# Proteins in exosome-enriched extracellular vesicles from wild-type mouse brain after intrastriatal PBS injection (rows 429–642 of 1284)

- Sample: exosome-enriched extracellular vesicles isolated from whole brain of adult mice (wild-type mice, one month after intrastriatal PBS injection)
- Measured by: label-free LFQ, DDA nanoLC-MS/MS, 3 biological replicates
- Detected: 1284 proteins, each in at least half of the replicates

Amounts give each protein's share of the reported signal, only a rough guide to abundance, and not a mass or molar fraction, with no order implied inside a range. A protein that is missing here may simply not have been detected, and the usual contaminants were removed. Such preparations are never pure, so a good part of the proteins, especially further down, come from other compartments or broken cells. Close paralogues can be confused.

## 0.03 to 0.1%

| symbol | protein name | annotated in |
| --- | --- | --- |
| Abat | 4-aminobutyrate aminotransferase, mitochondrial | mitochondrion |
| Aldh3a2 | Aldehyde dehydrogenase family 3 member A2 | membrane and microsome membrane |
| Anxa11 | Annexin A11 | cytoplasm and melanosome |
| Anxa2 | Annexin A2 | secreted and extracellular space |
| Apoe | Apolipoprotein E | secreted and extracellular space |
| Cnrip1 | CB1 cannabinoid receptor-interacting protein 1 |  |
| Cntfr | Ciliary neurotrophic factor receptor subunit alpha | cell membrane |
| Crym | Ketimine reductase mu-crystallin | cytoplasm |
| Ctsb | Cathepsin B | lysosome and melanosome |
| Ctsd | Cathepsin D | lysosome and melanosome |
| Dad1 | Dolichyl-diphosphooligosaccharide--protein glycosyltransferase subunit DAD1 | endoplasmic reticulum |
| Diras2 | GTP-binding protein Di-Ras2 | cell membrane |
| Efhd2 | EF-hand domain-containing protein D2 | membrane raft |
| Ergic1 | Endoplasmic reticulum-Golgi intermediate compartment protein 1 | endoplasmic reticulum and Golgi |
| Fabp3 | Fatty acid-binding protein, heart | cytoplasm |
| Fabp5 | Fatty acid-binding protein 5 | cytoplasm and nucleus |
| Frrs1l | DOMON domain-containing protein FRRS1L | cell membrane and synapse |
| Gdpd1 | Lysophospholipase D GDPD1 | cytoplasm and membrane |
| Gria1 | Glutamate receptor 1 | cell membrane and endoplasmic reticulum |
| Gstm5 | Glutathione S-transferase Mu 5 | cytoplasm |
| Hint1 | Adenosine 5'-monophosphoramidase HINT1 | cytoplasm and nucleus |
| Hprt1 | Hypoxanthine-guanine phosphoribosyltransferase | cytoplasm |
| Hsd17b12 | Very-long-chain 3-oxoacyl-CoA reductase | endoplasmic reticulum |
| Lamp2 | Lysosome-associated membrane glycoprotein 2 | lysosome and endosome membrane |
| Mapk1 | Mitogen-activated protein kinase 1 | cytoplasm and cytoskeleton |
| Mlec | Malectin | endoplasmic reticulum |
| Mpc2 | Mitochondrial pyruvate carrier 2 | mitochondrion |
| Nptxr | Neuronal pentraxin receptor | membrane |
| Nrcam | Neuronal cell adhesion molecule | cell membrane and cell projection |
| Pafah1b1 | Platelet-activating factor acetylhydrolase IB subunit beta | cytoplasm and cytoskeleton |
| Phb2 | Prohibitin-2 | mitochondrion and cytoplasm |
| Psma6 | Proteasome subunit alpha type-6 | cytoplasm and nucleus |
| Qdpr | Dihydropteridine reductase |  |
| Rab1b | Ras-related protein Rab-1B | cytoplasm and membrane |
| Rab7a | Ras-related protein Rab-7a | cytoplasmic vesicle and phagosome membrane |
| Rnasek | Ribonuclease kappa | endomembrane system and cytoplasmic vesicle |
| S100b | Protein S100-B | cytoplasm and nucleus |
| Scamp1 | Secretory carrier-associated membrane protein 1 | Golgi and recycling endosome membrane |
| Sdhc | Succinate dehydrogenase cytochrome b560 subunit, mitochondrial | mitochondrion |
| Septin5 | Septin-5 | cytoplasm and cytoskeleton |
| Slc2a13 | Proton myo-inositol cotransporter | cell membrane |
| Slc4a7 | Sodium bicarbonate cotransporter 3 | basolateral cell membrane and apical cell membrane |
| Tfrc | Transferrin receptor protein 1 | cell membrane and melanosome |
| Tmem167a | Protein kish-A | Golgi |
| Tmem35a | Novel acetylcholine receptor chaperone | peroxisome and cytoplasmic vesicle |
| Vcan | Versican core protein | secreted and extracellular space |

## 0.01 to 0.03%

| symbol | description | annotated in |
| --- | --- | --- |
| Aars1 | Alanine--tRNA ligase, cytoplasmic | cytoplasm and nucleus |
| Acat1 | Acetyl-CoA acetyltransferase, mitochondrial | mitochondrion |
| Ak1 | Adenylate kinase isoenzyme 1 | cytoplasm |
| Ap2a2 | AP-2 complex subunit alpha-2 | cell membrane and membrane |
| Arf5 | ADP-ribosylation factor 5 | Golgi and cytoplasm |
| Arpc1a | Actin-related protein 2/3 complex subunit 1A | cytoplasm and cytoskeleton |
| Arpc4 | Actin-related protein 2/3 complex subunit 4 | cytoplasm and cytoskeleton |
| Arxes2/Arxes1 | Adipocyte-related X-chromosome expressed sequence 2 | endoplasmic reticulum |
| Asph | Aspartyl/asparaginyl beta-hydroxylase | endoplasmic reticulum and sarcoplasmic reticulum membrane |
| Asrgl1 | Isoaspartyl peptidase/L-asparaginase | cytoplasm |
| Atp5f1a | ATP synthase F(1) complex subunit alpha, mitochondrial | mitochondrion and cell membrane |
| Atp6v0b | V-type proton ATPase 21 kDa proteolipid subunit c'' | cytoplasmic vesicle and clathrin-coated vesicle membrane |
| Atp6v1c1 | V-type proton ATPase subunit C 1 | cytoplasmic vesicle and secretory vesicle |
| Atp6v1d | V-type proton ATPase subunit D | membrane and cytoplasmic vesicle |
| Atp6v1h | V-type proton ATPase subunit H | cytoplasmic vesicle and clathrin-coated vesicle membrane |
| Atp9a | Probable phospholipid-transporting ATPase IIA | early endosome membrane and recycling endosome membrane |
| Bcap29 | B-cell receptor-associated protein 29 | endoplasmic reticulum |
| Bri3bp | BRI3-binding protein | mitochondrion |
| Btbd17 | BTB/POZ domain-containing protein 17 | secreted |
| Ca4 | Carbonic anhydrase 4 | cell membrane |
| Cacna2d3 | Voltage-dependent calcium channel subunit alpha-2/delta-3 | membrane |
| Cacng3 | Voltage-dependent calcium channel gamma-3 subunit | membrane |
| Cadm4 | Cell adhesion molecule 4 | membrane |
| Calu | Calumenin | endoplasmic reticulum and Golgi |
| Capn5 | Calpain-5 |  |
| Cct2 | T-complex protein 1 subunit beta | cytoplasm |
| Cct5 | T-complex protein 1 subunit epsilon | cytoplasm and cytoskeleton |
| Cdc42 | Cell division control protein 42 homolog | cell membrane and midbody |
| Cisd2 | CDGSH iron-sulfur domain-containing protein 2 | endoplasmic reticulum and mitochondrion |
| Clcn3 | H(+)/Cl(-) exchange transporter 3 | cytoplasmic vesicle and secretory vesicle membrane |
| Clu | Clusterin | secreted and nucleus |
| Cnpy2 | Protein canopy homolog 2 | endoplasmic reticulum |
| Cnr1 | Cannabinoid receptor 1 | cell membrane and mitochondrion |
| Cntnap2 | Contactin-associated protein-like 2 | membrane and cell projection |
| Cotl1 | Coactosin-like protein | cytoplasm and cytoskeleton |
| Cox7a2 | Cytochrome c oxidase subunit 7A2, mitochondrial | mitochondrion |
| Cpne4 | Copine-4 |  |
| Creld1 | Protein disulfide isomerase Creld1 | membrane |
| Cspg5 | Chondroitin sulfate proteoglycan 5 | cell membrane and synaptic cell membrane |
| Cst3 | Cystatin-C | secreted |
| Cyfip2 | Cytoplasmic FMR1-interacting protein 2 | cytoplasm and nucleus |
| Ddt | D-dopachrome decarboxylase | cytoplasm |
| Dlg1 | Disks large homolog 1 | cell membrane and basolateral cell membrane |
| Dlg4 | Disks large homolog 4 | cell membrane and postsynaptic density |
| Dnajb11 | DnaJ homolog subfamily B member 11 | endoplasmic reticulum |
| Dpysl3 | Dihydropyrimidinase-related protein 3 | cytoplasm and cell projection |
| Eef2 | Elongation factor 2 | cytoplasm and nucleus |
| Eif4a2/Eif4a1 | Eukaryotic initiation factor 4A-II |  |
| Emc1 | ER membrane protein complex subunit 1 | endoplasmic reticulum |
| Emp2 | Epithelial membrane protein 2 | Golgi and cell membrane |
| Entpd2 | Ectonucleoside triphosphate diphosphohydrolase 2 | cell membrane |
| Erp29 | Endoplasmic reticulum resident protein 29 | endoplasmic reticulum and melanosome |
| Erp44 | Endoplasmic reticulum resident protein 44 | endoplasmic reticulum |
| Flot2 | Flotillin-2 | cell membrane and membrane |
| Gabrb3 | Gamma-aminobutyric acid receptor subunit beta-3 | postsynaptic cell membrane and cell membrane |
| Gja1 | Gap junction alpha-1 protein | cell membrane and cell junction |
| Gna11 | Guanine nucleotide-binding protein subunit alpha-11 | cell membrane and cytoplasm |
| Gnb5 | Guanine nucleotide-binding protein subunit beta-5 | membrane |
| Gpx4 | Phospholipid hydroperoxide glutathione peroxidase GPX4 | mitochondrion and cytoplasm |
| Grin2b | Glutamate receptor ionotropic, NMDA 2B | cell membrane and postsynaptic cell membrane |
| Grm5 | Metabotropic glutamate receptor 5 | cell membrane |
| Hagh | Hydroxyacylglutathione hydrolase, mitochondrial | mitochondrion and cytoplasm |
| Hapln1 | Hyaluronan and proteoglycan link protein 1 | secreted and extracellular space |
| Hmgb1 | High mobility group protein B1 | nucleus and cytoplasm |
| Hpcal1 | Hippocalcin-like protein 1 | membrane |
| Hspa4 | Heat shock 70 kDa protein 4 | cytoplasm |
| Hspd1 | 60 kDa heat shock protein, mitochondrial | mitochondrion |
| Icam5 | Intercellular adhesion molecule 5 | membrane |
| Idh3a | Isocitrate dehydrogenase [NAD] subunit alpha, mitochondrial | mitochondrion |
| Impa1 | Inositol monophosphatase 1 | cytoplasm |
| Itfg1 | T-cell immunomodulatory protein | secreted and membrane |
| Itm2c | Integral membrane protein 2C | lysosome and cell membrane |
| Kctd12 | BTB/POZ domain-containing protein KCTD12 | presynaptic cell membrane and postsynaptic cell membrane |
| Lmbrd2 | G-protein coupled receptor-associated protein LMBRD2 | cell membrane |
| Lnpep | Leucyl-cystinyl aminopeptidase | cell membrane and endomembrane system |
| Lrpap1 | Alpha-2-macroglobulin receptor-associated protein | rough endoplasmic reticulum lumen and endoplasmic reticulum |
| Lxn | Latexin | cytoplasm |
| Lynx1 | Ly-6/neurotoxin-like protein 1 | cell membrane and cell projection |
| Manf | Mesencephalic astrocyte-derived neurotrophic factor | secreted and endoplasmic reticulum |
| Maoa | Amine oxidase [flavin-containing] A | mitochondrion |
| Map1b | Microtubule-associated protein 1B | cytoplasm and cytoskeleton |
| Map1lc3b | Microtubule-associated protein 1 light chain 3 beta | cytoplasmic vesicle and autophagosome membrane |
| Mapt | Microtubule-associated protein tau | cytoplasm and cytosol |
| Mblac2 | Acyl-coenzyme A thioesterase MBLAC2 | endoplasmic reticulum and cell membrane |
| Mfsd6 | Major facilitator superfamily domain-containing protein 6 | membrane |
| Mgst3 | Glutathione S-transferase 3, mitochondrial | mitochondrion |
| Mpc1 | Mitochondrial pyruvate carrier 1 | mitochondrion |
| Mtatp6 | ATP synthase F(0) complex subunit a | mitochondrion |
| Mtch1 | Mitochondrial carrier homolog 1 | mitochondrion |
| Mtnd4 | NADH-ubiquinone oxidoreductase chain 4 | mitochondrion |
| Mtnd5 | NADH-ubiquinone oxidoreductase chain 5 | mitochondrion |
| Mydgf | Myeloid-derived growth factor | secreted and endoplasmic reticulum |
| Napa | Alpha-soluble NSF attachment protein | cell membrane |
| Napg | Gamma-soluble NSF attachment protein | membrane and Golgi |
| Ncstn | Nicastrin | membrane and cytoplasmic vesicle membrane |
| Ndrg1 | Protein NDRG1 | cytoplasm and cytosol |
| Ndufa10 | NADH dehydrogenase [ubiquinone] 1 alpha subcomplex subunit 10, mitochondrial | mitochondrion |
| Ndufa9 | NADH dehydrogenase [ubiquinone] 1 alpha subcomplex subunit 9, mitochondrial | mitochondrion |
| Ndufb8 | NADH dehydrogenase [ubiquinone] 1 beta subcomplex subunit 8, mitochondrial | mitochondrion |
| Ndufc2 | NADH dehydrogenase [ubiquinone] 1 subunit C2 | mitochondrion |
| Ndufv1 | NADH dehydrogenase [ubiquinone] flavoprotein 1, mitochondrial | mitochondrion |
| Nherf1 | Na(+)/H(+) exchange regulatory cofactor NHE-RF1 | cytoplasm and apical cell membrane |
| Nipsnap1 | Protein NipSnap homolog 1 | mitochondrion |
| Nipsnap2 | Protein NipSnap homolog 2 | mitochondrion and cytoplasm |
| Npepps | Puromycin-sensitive aminopeptidase | cytoplasm and cytosol |
| Nptx1 | Neuronal pentraxin-1 | secreted and cytoplasmic vesicle |
| Nrxn3 | Neurexin-3 | presynaptic cell membrane |
| Omg | Oligodendrocyte-myelin glycoprotein | cell membrane |
| Otub1 | Ubiquitin thioesterase OTUB1 | cytoplasm |
| Pfkp | ATP-dependent 6-phosphofructokinase, platelet type | cytoplasm |
| Phb1 | Prohibitin 1 | mitochondrion and nucleus |
| Phf24 | PHD finger protein 24 |  |
| Plcb1 | 1-phosphatidylinositol 4,5-bisphosphate phosphodiesterase beta-1 | nucleus and cytoplasm |
| Pon2 | Serum paraoxonase/arylesterase 2 | membrane |
| Porcn | Protein-serine O-palmitoleoyltransferase porcupine | endoplasmic reticulum |
| Ppp2r1a | Serine/threonine-protein phosphatase 2A 65 kDa regulatory subunit A alpha isoform | cytoplasm and nucleus |
| Prdx6 | Peroxiredoxin-6 | cytoplasm and lysosome |
| Prkacb | cAMP-dependent protein kinase catalytic subunit beta | cytoplasm and cell membrane |
| Prkar2a | cAMP-dependent protein kinase type II-alpha regulatory subunit | cytoplasm and cell membrane |
| Prrt3 | Proline-rich transmembrane protein 3 | membrane |
| Psap | Prosaposin | secreted and lysosome |
| Psma5 | Proteasome subunit alpha type-5 | cytoplasm and nucleus |
| Psmb6 | Proteasome subunit beta type-6 | cytoplasm and nucleus |
| Ptges3 | Prostaglandin E synthase 3 | cytoplasm |
| Rab14 | Ras-related protein Rab-14 | recycling endosome and early endosome membrane |
| Rab35 | Ras-related protein Rab-35 | cell membrane and membrane |
| Rab3c | Ras-related protein Rab-3C | cell membrane |
| Rala | Ras-related protein Ral-A | cell membrane and cleavage furrow |
| Ran/Rasl2-9 | GTP-binding nuclear protein Ran | nucleus and cytoplasm |
| Rgs7 | Regulator of G-protein signaling 7 | cytoplasm and cytosol |
| Samm50 | Sorting and assembly machinery component 50 homolog | mitochondrion and cytoplasm |
| Scrn1 | Secernin-1 | cytoplasm |
| Selenof | Selenoprotein F | endoplasmic reticulum |
| Selenot | Thioredoxin reductase-like selenoprotein T | endoplasmic reticulum |
| Septin11 | Septin-11 | cytoplasm and cytoskeleton |
| Septin3 | Neuronal-specific septin-3 | cytoplasm and cytoskeleton |
| Sez6l2 | Seizure 6-like protein 2 | cell membrane and endoplasmic reticulum |
| Sfxn3 | Sideroflexin-3 | mitochondrion |
| Sfxn5 | Sideroflexin-5 | mitochondrion |
| Slc12a6 | Solute carrier family 12 member 6 | cell membrane and basolateral cell membrane |
| Slc1a1 | Excitatory amino acid transporter 3 | cell membrane and apical cell membrane |
| Slc7a10 | Asc-type amino acid transporter 1 | cell membrane |
| Slc7a11 | Cystine/glutamate transporter | cell membrane and cell projection |
| Slc9a1 | Sodium/hydrogen exchanger 1 | cell membrane and basolateral cell membrane |
| Sorcs2 | VPS10 domain-containing receptor SorCS2 | cell membrane and cell projection |
| Spcs2 | Signal peptidase complex subunit 2 | endoplasmic reticulum |
| Sptan1 | Spectrin alpha chain, non-erythrocytic 1 | cytoplasm and cytoskeleton |
| Sptbn1 | Spectrin beta chain, non-erythrocytic 1 | cytoplasm and cytoskeleton |
| Ssr4 | Translocon-associated protein subunit delta | endoplasmic reticulum |
| Stim1 | Stromal interaction molecule 1 | cell membrane and endoplasmic reticulum |
| Stmn1 | Stathmin | cytoplasm and cytoskeleton |
| Sub1 | Activated RNA polymerase II transcriptional coactivator p15 | nucleus |
| Sypl1 | Synaptophysin-like protein 1 | cytoplasmic vesicle membrane and melanosome |
| Taldo1 | Transaldolase | nucleus and cytoplasm |
| Them6 | Protein THEM6 | secreted |
| Tm9sf2 | Transmembrane 9 superfamily member 2 | endosome membrane and Golgi |
| Tm9sf3 | Transmembrane 9 superfamily member 3 | membrane |
| Tmem109 | Voltage-gated monoatomic cation channel TMEM109 | nucleus and endoplasmic reticulum |
| Tmx2 | Thioredoxin-related transmembrane protein 2 | endoplasmic reticulum and mitochondrion |
| Tpt1 | Translationally-controlled tumor protein | cytoplasm |
| Ttr | Transthyretin | secreted |
| Ttyh3 | Protein tweety homolog 3 | cell membrane |
| Txndc5 | Thioredoxin domain-containing protein 5 | endoplasmic reticulum |
| Ube2v1/Ube2v2 | Ubiquitin-conjugating enzyme E2 variant 1 | nucleus |
| Uggt1 | UDP-glucose:glycoprotein glucosyltransferase 1 | endoplasmic reticulum |
| Usp5 | Ubiquitin carboxyl-terminal hydrolase 5 | cytoplasm and stress granule |
| Vkorc1l1 | Vitamin K epoxide reductase complex subunit 1-like protein 1 | endoplasmic reticulum |
| Zmpste24 | CAAX prenyl protease 1 homolog | endoplasmic reticulum and nucleus |